# Mus musculus Phospho2, Pyridoxal phosphate phosphatase PHOSPHO2 [Q9D9M5]

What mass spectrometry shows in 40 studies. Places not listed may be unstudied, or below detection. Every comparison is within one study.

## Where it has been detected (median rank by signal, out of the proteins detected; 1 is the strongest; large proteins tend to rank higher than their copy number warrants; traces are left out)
- round spermatids [no. 1700 of 6100 (2 studies, 1100 to 2300)]
- testis [no. 2100 of 5900 (7 studies, 1500 to 5400)]
- quadriceps muscle [no. 2400 of 4700 (2 studies, 2400 to 2500)]
- late 2-cell embryo [no. 2900 of 5200 (2 studies, 2500 to 3400)]
- neural progenitor cells [no. 3500 of 6300 (1 study)]
- hypothalamus [no. 3700 of 6600 (2 studies)]
- soleus muscle [no. 3200 of 4800 (1 study)]
- skeletal muscle [no. 3200 of 4600 (1 study)]
- cortex [no. 3900 of 6700 (1 study)]
- tenocytes [no. 3900 of 6200 (1 study)]
- primary neurons [no. 5100 of 9200 (1 study)]
- spinal cord stem cell cultures [no. 4700 of 7700 (1 study)]
- cerebral cortex [no. 4400 of 6800 (1 study)]
- brain [no. 4500 of 6900 (3 studies, 3600 to 6400)]
- liver [no. 4800 of 7200 (7 studies, 3100 to 6700)]
- hippocampus [no. 4900 of 7600 (2 studies, 4100 to 5700)]
- cortical neurons [no. 5600 of 8600 (1 study)]
- BV-2 cells [no. 5500 of 8100 (1 study)]
- spinal cord macrophages [no. 5700 of 8400 (1 study)]
- kidney [no. 5900 of 8700 (2 studies, 4600 to 7300)]
- subcutaneous adipose tissue [no. 6000 of 8700 (1 study)]
- visceral adipose tissue [no. 6100 of 8700 (1 study)]

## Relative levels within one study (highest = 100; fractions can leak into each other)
- late 2-cell embryo 100, late 1-cell embryo 81, 4-cell embryo 73, 8-cell embryo 72, down to blastocyst 37
- sciatic nerve 100, paw skin 39, dorsal spinal cord 34, dorsal root ganglion 24
- fractions of neural stem cells: cytosol 100, whole 46

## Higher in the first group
- MYCi361 vs untreated, both activated [primary B cells from mouse lymph nodes]: 2.2× (n=3)

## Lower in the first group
- activated vs naive [primary B cells from mouse lymph nodes]: 3.6× (n=3)
- LPS and IL-4 (24 h) vs naive [CD19+ B cells sorted from lymph nodes of adult C57BL/6 mice]: 1.8× (n=3)
- anti-CD40 + IL-4 (40 h) vs naive [B cells purified from lymph nodes of adult C57BL/6 mice]: 3.4× (n=3)
- anti-IgM (40 h) vs naive [B cells purified from lymph nodes of adult C57BL/6 mice]: 1.7× (n=3)
- anti-IgM + anti-CD40 (40 h) vs naive [B cells purified from lymph nodes of adult C57BL/6 mice]: 2.1× (n=3)
- anti-IgM + anti-CD40 + IL-4 (40 h) vs naive [B cells purified from lymph nodes of adult C57BL/6 mice]: 2.8× (n=3)
- anti-IgM + IL-4 (40 h) vs naive [B cells purified from lymph nodes of adult C57BL/6 mice]: 3.3× (n=3)
- Pkp2 conditional knockout vs control [right ventricle of mice]: 2.5× (n=5)
- NHWD870 (4 mg/kg, 3 weeks) vs untreated [testis of six-week-old male C57 mice]: 1.4× (n=3)